PMPCA (peptidase (mitochondrial processing) alpha), Equus caballus

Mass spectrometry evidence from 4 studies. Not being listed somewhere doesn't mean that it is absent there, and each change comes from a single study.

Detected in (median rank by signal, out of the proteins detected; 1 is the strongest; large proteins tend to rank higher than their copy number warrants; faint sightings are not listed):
right atrium  no. 680 of 3900 (2 studies, 650 to 710)
right ventricle  no. 750 of 4600 (1 study)
left atrium  no. 690 of 3100 (3 studies, 600 to 730)
left ventricle  no. 790 of 3600 (2 studies, 670 to 920)
common digital extensor tendon  no. 1500 of 3800 (1 study)
superficial digital flexor tendon  no. 1700 of 4600 (1 study)
deep digital flexor tendon  no. 1600 of 3900 (1 study)